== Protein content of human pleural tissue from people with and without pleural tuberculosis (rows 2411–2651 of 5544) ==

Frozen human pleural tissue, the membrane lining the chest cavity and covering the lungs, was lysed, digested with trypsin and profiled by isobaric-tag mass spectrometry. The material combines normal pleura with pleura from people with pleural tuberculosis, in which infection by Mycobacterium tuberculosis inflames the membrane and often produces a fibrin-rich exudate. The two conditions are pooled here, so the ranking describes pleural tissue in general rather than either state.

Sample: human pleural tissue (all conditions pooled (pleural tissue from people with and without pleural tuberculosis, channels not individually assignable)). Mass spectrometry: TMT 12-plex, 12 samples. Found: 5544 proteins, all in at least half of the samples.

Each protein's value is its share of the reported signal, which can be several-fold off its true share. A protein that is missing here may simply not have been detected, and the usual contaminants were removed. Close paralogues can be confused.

  GZMA Granzyme A	110 ppm
  MICAL2 [F-actin]-monooxygenase MICAL2	110 ppm
  PDGFRB Platelet-derived growth factor receptor beta	110 ppm
  XPO5 Exportin-5	110 ppm
  MPEG1 Macrophage-expressed gene 1 protein	110 ppm
  DDX6 Probable ATP-dependent RNA helicase DDX6	110 ppm
  SLCO2B1 Solute carrier organic anion transporter family member 2B1	110 ppm
  ANKHD1 Ankyrin repeat and KH domain-containing protein 1	110 ppm
  CFP Properdin	110 ppm
  POLDIP3 Polymerase delta-interacting protein 3	110 ppm
  ZNF800 Zinc finger protein 800	110 ppm
  ACSL5 Long-chain-fatty-acid--CoA ligase 5	110 ppm
  DNAJC9 DnaJ homolog subfamily C member 9	110 ppm
  PMM2 Phosphomannomutase 2	110 ppm
  MCAM Cell surface glycoprotein MUC18	110 ppm
  FKBP11 Peptidyl-prolyl cis-trans isomerase FKBP11	110 ppm
  HTRA1 Serine protease HTRA1	110 ppm
  ARPC3 Actin-related protein 2/3 complex subunit 3	110 ppm
  SLMAP Sarcolemmal membrane-associated protein	110 ppm
  PRKAG1 5'-AMP-activated protein kinase subunit gamma-1	110 ppm
  DNAJB1 DnaJ homolog subfamily B member 1	110 ppm
  NOC2L Nucleolar complex protein 2 homolog	110 ppm
  DKC1 H/ACA ribonucleoprotein complex subunit DKC1	110 ppm
  ARMC8 Armadillo repeat-containing protein 8	110 ppm
  FTO Alpha-ketoglutarate-dependent dioxygenase FTO	110 ppm
  POLR2E DNA-directed RNA polymerases I, II, and III subunit RPABC1	110 ppm
  IKBKG NF-kappa-B essential modulator	110 ppm
  HCCS Holocytochrome c-type synthase	110 ppm
  AHSA1 Activator of 90 kDa heat shock protein ATPase homolog 1	110 ppm
  NAPRT Nicotinate phosphoribosyltransferase	110 ppm
  HIBCH 3-hydroxyisobutyryl-CoA hydrolase, mitochondrial	110 ppm
  PNPT1 Polyribonucleotide nucleotidyltransferase 1, mitochondrial	110 ppm
  PRPF4 U4/U6 small nuclear ribonucleoprotein Prp4	110 ppm
  NAA35 N-alpha-acetyltransferase 35, NatC auxiliary subunit	110 ppm
  GCA Grancalcin	110 ppm
  NCOA5 Nuclear receptor coactivator 5	110 ppm
  MTX1 Metaxin-1	110 ppm
  ARF6 ADP-ribosylation factor 6	110 ppm
  NADSYN1 Glutamine-dependent NAD(+) synthetase	110 ppm
  LAMP1 Lysosome-associated membrane glycoprotein 1	110 ppm
  RPL31 Large ribosomal subunit protein eL31	110 ppm
  WDR7 WD repeat-containing protein 7	110 ppm
  HNRNPH2 Heterogeneous nuclear ribonucleoprotein H2	110 ppm
  PRKRA Interferon-inducible double-stranded RNA-dependent protein kinase activator A	110 ppm
  TPPP3 Tubulin polymerization-promoting protein family member 3	110 ppm
  RNF20 E3 ubiquitin-protein ligase BRE1A	110 ppm
  KDM1A Lysine-specific histone demethylase 1A	110 ppm
  WDR70 WD repeat-containing protein 70	110 ppm
  PCYOX1L Prenylcysteine oxidase 1-like	110 ppm
  PSMF1 Proteasome inhibitor PI31 subunit	110 ppm
  CASK Peripheral plasma membrane protein CASK	110 ppm
  GPAA1 GPI-anchor transamidase component GPAA1	110 ppm
  VPS50 Syndetin	110 ppm
  CEP135 Centrosomal protein of 135 kDa	110 ppm
  TP53I3 Quinone oxidoreductase PIG3	110 ppm
  CD72 B-cell differentiation antigen CD72	110 ppm
  PPP1R10 Serine/threonine-protein phosphatase 1 regulatory subunit 10	110 ppm
  MCM3 DNA replication licensing factor MCM3	110 ppm
  TMED4 Transmembrane emp24 domain-containing protein 4	110 ppm
  ATG3 Ubiquitin-like-conjugating enzyme ATG3	110 ppm
  CYC1 Cytochrome c1, heme protein, mitochondrial	110 ppm
  SMG1 Serine/threonine-protein kinase SMG1	110 ppm
  SBF1 Myotubularin-related protein 5	110 ppm
  EEFSEC Selenocysteine-specific elongation factor	110 ppm
  GNPTG N-acetylglucosamine-1-phosphotransferase subunit gamma	110 ppm
  TM9SF2 Transmembrane 9 superfamily member 2	110 ppm
  GLS Glutaminase kidney isoform, mitochondrial	110 ppm
  COPZ2 Coatomer subunit zeta-2	110 ppm
  GALM Galactose mutarotase	110 ppm
  MRPS27 Small ribosomal subunit protein mS27	110 ppm
  NAA10 N-alpha-acetyltransferase 10	110 ppm
  STIM1 Stromal interaction molecule 1	110 ppm
  PPHLN1 Periphilin-1	110 ppm
  DCPS m7GpppX diphosphatase	110 ppm
  EIF6 Eukaryotic translation initiation factor 6	110 ppm
  RFC1 Replication factor C subunit 1	110 ppm
  PALMD Palmdelphin	110 ppm
  FKBP2 Peptidyl-prolyl cis-trans isomerase FKBP2	110 ppm
  TIMM44 Mitochondrial import inner membrane translocase subunit TIM44	110 ppm
  ZRANB2 Zinc finger Ran-binding domain-containing protein 2	110 ppm
  TBCEL Tubulin-specific chaperone cofactor E-like protein	110 ppm
  DDX24 ATP-dependent RNA helicase DDX24	110 ppm
  TMED10 Transmembrane emp24 domain-containing protein 10	110 ppm
  CNOT2 CCR4-NOT transcription complex subunit 2	110 ppm
  PSMD8 26S proteasome non-ATPase regulatory subunit 8	110 ppm
  BCAM Basal cell adhesion molecule	110 ppm
  RPL28 Large ribosomal subunit protein eL28	110 ppm
  GOLGA5 Golgin subfamily A member 5	110 ppm
  BOD1L1 Biorientation of chromosomes in cell division protein 1-like 1	110 ppm
  PSME4 Proteasome activator complex subunit 4	110 ppm
  TUBB6 Tubulin beta-6 chain	110 ppm
  PIP5K1C Phosphatidylinositol 4-phosphate 5-kinase type-1 gamma	110 ppm
  ZC3H15 Zinc finger CCCH domain-containing protein 15	110 ppm
  BCAT2 Branched-chain-amino-acid aminotransferase, mitochondrial	110 ppm
  AP3S1 AP-3 complex subunit sigma-1	110 ppm
  L3HYPDH Trans-3-hydroxy-L-proline dehydratase	110 ppm
  SLC25A22 Mitochondrial glutamate carrier 1	110 ppm
  IGLV1-47 Immunoglobulin lambda variable 1-47	110 ppm
  TAF15 TATA-binding protein-associated factor 2N	110 ppm
  DGKA Diacylglycerol kinase alpha	110 ppm
  EOGT EGF domain-specific O-linked N-acetylglucosamine transferase	110 ppm
  GLIPR2 Golgi-associated plant pathogenesis-related protein 1	110 ppm
  ATF7IP Activating transcription factor 7-interacting protein 1	110 ppm
  P3H4 Endoplasmic reticulum protein SC65	110 ppm
  GOSR1 Golgi SNAP receptor complex member 1	110 ppm
  CTSA Lysosomal protective protein	110 ppm
  DCK Deoxycytidine kinase	110 ppm
  PRKCA Protein kinase C alpha type	110 ppm
  P2RX4 P2X purinoceptor 4	110 ppm
  BCAR1 Breast cancer anti-estrogen resistance protein 1	110 ppm
  ENO3 Beta-enolase	110 ppm
  OGFR Opioid growth factor receptor	110 ppm
  H2BC20P Putative histone H2B type 2-C	110 ppm
  MBOAT7 Membrane-bound acylglycerophosphatidylinositol O-acyltransferase MBOAT7	110 ppm
  GMDS GDP-mannose 4,6 dehydratase	110 ppm
  GIT1 ARF GTPase-activating protein GIT1	110 ppm
  GALE UDP-glucose 4-epimerase	110 ppm
  NAP1L4 Nucleosome assembly protein 1-like 4	110 ppm
  PLEKHA2 Pleckstrin homology domain-containing family A member 2	110 ppm
  WDR18 WD repeat-containing protein 18	110 ppm
  WDR81 WD repeat-containing protein 81	110 ppm
  CASP10 Caspase-10	110 ppm
  TAPBPL Tapasin-related protein	100 ppm
  TTC1 Tetratricopeptide repeat protein 1	100 ppm
  LANCL1 Glutathione S-transferase LANCL1	100 ppm
  ATP5F1D ATP synthase F(1) complex subunit delta, mitochondrial	100 ppm
  ADNP Activity-dependent neuroprotector homeobox protein	100 ppm
  MCTS1 Malignant T-cell-amplified sequence 1	100 ppm
  SPON1 Spondin-1	100 ppm
  RPS5 Small ribosomal subunit protein uS7	100 ppm
  TSPAN14 Tetraspanin-14	100 ppm
  EWSR1 RNA-binding protein EWS	100 ppm
  FNTA Protein farnesyltransferase/geranylgeranyltransferase type-1 subunit alpha	100 ppm
  RPL38 Large ribosomal subunit protein eL38	100 ppm
  UTP6 U3 small nucleolar RNA-associated protein 6 homolog	100 ppm
  PSMB3 Proteasome subunit beta type-3	100 ppm
  NIF3L1 NIF3-like protein 1	100 ppm
  PYCARD Apoptosis-associated speck-like protein containing a CARD	100 ppm
  DENND10 DENN domain-containing protein 10	100 ppm
  ADO 2-aminoethanethiol dioxygenase	100 ppm
  ADAM10 Disintegrin and metalloproteinase domain-containing protein 10	100 ppm
  PES1 Pescadillo homolog	100 ppm
  PMVK Phosphomevalonate kinase	100 ppm
  C1GALT1C1 C1GALT1-specific chaperone 1	100 ppm
  SIGLEC10 Sialic acid-binding Ig-like lectin 10	100 ppm
  UCHL5 Ubiquitin carboxyl-terminal hydrolase isozyme L5	100 ppm
  ANO6 Anoctamin-6	100 ppm
  TRIM4 E3 ubiquitin-protein ligase TRIM4	100 ppm
  NIT1 Deaminated glutathione amidase	100 ppm
  COX6B1 Cytochrome c oxidase subunit 6B1	100 ppm
  ZC3H14 Zinc finger CCCH domain-containing protein 14	100 ppm
  CFL2 Cofilin-2	100 ppm
  BAG6 Large proline-rich protein BAG6	100 ppm
  PHC2 Polyhomeotic-like protein 2	100 ppm
  PDE12 2',5'-phosphodiesterase 12	100 ppm
  MRPS5 Small ribosomal subunit protein uS5m	100 ppm
  CSF1R Macrophage colony-stimulating factor 1 receptor	100 ppm
  GOLM2 Protein GOLM2	100 ppm
  ALOX15B Polyunsaturated fatty acid lipoxygenase ALOX15B	100 ppm
  ADAM17 Disintegrin and metalloproteinase domain-containing protein 17	100 ppm
  SSBP1 Single-stranded DNA-binding protein, mitochondrial	100 ppm
  RENBP N-acylglucosamine 2-epimerase	100 ppm
  CCN2 CCN family member 2	100 ppm
  IREB2 Iron-responsive element-binding protein 2	100 ppm
  ARIH1 E3 ubiquitin-protein ligase ARIH1	100 ppm
  OXSR1 Serine/threonine-protein kinase OSR1	100 ppm
  PLCD1 1-phosphatidylinositol 4,5-bisphosphate phosphodiesterase delta-1	100 ppm
  FOXK1 Forkhead box protein K1	100 ppm
  SUPV3L1 ATP-dependent RNA helicase SUPV3L1, mitochondrial	100 ppm
  CBX3 Chromobox protein homolog 3	100 ppm
  GOLM1 Golgi membrane protein 1	100 ppm
  CDKN2AIP CDKN2A-interacting protein	100 ppm
  SERPINA10 Protein Z-dependent protease inhibitor	100 ppm
  PEX14 Peroxisomal membrane protein PEX14	100 ppm
  SLC12A9 Solute carrier family 12 member 9	100 ppm
  STS Steryl-sulfatase	100 ppm
  RPS21 Small ribosomal subunit protein eS21	100 ppm
  STBD1 Starch-binding domain-containing protein 1	100 ppm
  TIMP1 Metalloproteinase inhibitor 1	100 ppm
  LSS Lanosterol synthase	100 ppm
  C1QBP Complement component 1 Q subcomponent-binding protein, mitochondrial	100 ppm
  NIPSNAP3A Protein NipSnap homolog 3A	100 ppm
  BST1 ADP-ribosyl cyclase/cyclic ADP-ribose hydrolase 2	100 ppm
  NAP1L1 Nucleosome assembly protein 1-like 1	100 ppm
  REXO2 Oligoribonuclease, mitochondrial	100 ppm
  CMTR1 Cap-specific mRNA (nucleoside-2'-O-)-methyltransferase 1	100 ppm
  LPP Lipoma-preferred partner	100 ppm
  SEMA4B Semaphorin-4B	100 ppm
  TWF1 Twinfilin-1	100 ppm
  MAD1L1 Mitotic spindle assembly checkpoint protein MAD1	100 ppm
  RGS10 Regulator of G-protein signaling 10	100 ppm
  CSNK1A1 Casein kinase I isoform alpha	100 ppm
  PARN Poly(A)-specific ribonuclease PARN	100 ppm
  LILRB5 Leukocyte immunoglobulin-like receptor subfamily B member 5	100 ppm
  RPL27A Large ribosomal subunit protein uL15	100 ppm
  RMDN1 Regulator of microtubule dynamics protein 1	100 ppm
  CCDC50 Coiled-coil domain-containing protein 50	100 ppm
  UTP20 Small subunit processome component 20 homolog	100 ppm
  LPA Apolipoprotein(a)	100 ppm
  NDUFA9 NADH dehydrogenase [ubiquinone] 1 alpha subcomplex subunit 9, mitochondrial	100 ppm
  GTF2E2 Transcription initiation factor IIE subunit beta	100 ppm
  RABGEF1 Rab5 GDP/GTP exchange factor	100 ppm
  U2AF2 Splicing factor U2AF 65 kDa subunit	100 ppm
  PMPCB Mitochondrial-processing peptidase subunit beta	100 ppm
  VPS28 Vacuolar protein sorting-associated protein 28 homolog	100 ppm
  DPM1 Dolichol-phosphate mannosyltransferase subunit 1	100 ppm
  RUFY2 RUN and FYVE domain-containing protein 2	100 ppm
  MYH2 Myosin-2	100 ppm
  GTF3C5 General transcription factor 3C polypeptide 5	100 ppm
  WIPF1 WAS/WASL-interacting protein family member 1	100 ppm
  SEC24B Protein transport protein Sec24B	100 ppm
  TPD52 Tumor protein D52	100 ppm
  ACACA Acetyl-CoA carboxylase 1	100 ppm
  SLC30A9 Proton-coupled zinc antiporter SLC30A9, mitochondrial	100 ppm
  SPECC1L Cytospin-A	100 ppm
  TGFBR1 TGF-beta receptor type-1	100 ppm
  FBL rRNA 2'-O-methyltransferase fibrillarin	100 ppm
  G3BP1 Ras GTPase-activating protein-binding protein 1	100 ppm
  PKN2 Serine/threonine-protein kinase N2	100 ppm
  TGFB1I1 Transforming growth factor beta-1-induced transcript 1 protein	100 ppm
  PPT1 Palmitoyl-protein thioesterase 1	100 ppm
  UBE2M NEDD8-conjugating enzyme Ubc12	100 ppm
  SDF2L1 Stromal cell-derived factor 2-like protein 1	100 ppm
  ABCC4 ATP-binding cassette sub-family C member 4	100 ppm
  PRTN3 Myeloblastin	99 ppm
  SP110 Sp110 nuclear body protein	99 ppm
  AKAP11 A-kinase anchor protein 11	99 ppm
  PDCL3 Phosducin-like protein 3	99 ppm
  WDR37 WD repeat-containing protein 37	99 ppm
  ACADSB Short/branched chain specific acyl-CoA dehydrogenase, mitochondrial	99 ppm
  PLA2G15 Lysosomal phospholipase A and acyltransferase	99 ppm
  TBC1D8B TBC1 domain family member 8B	99 ppm
  CNBP CCHC-type zinc finger nucleic acid binding protein	99 ppm
  CPSF2 Cleavage and polyadenylation specificity factor subunit 2	99 ppm
  DMTN Dematin	99 ppm
  CRYZL1 Quinone oxidoreductase-like protein 1	99 ppm
  EML2 Echinoderm microtubule-associated protein-like 2	99 ppm
  CCDC9 Coiled-coil domain-containing protein 9	99 ppm
  CPSF6 Cleavage and polyadenylation specificity factor subunit 6	99 ppm
  GRN Progranulin	99 ppm
  IGBP1 Immunoglobulin-binding protein 1	99 ppm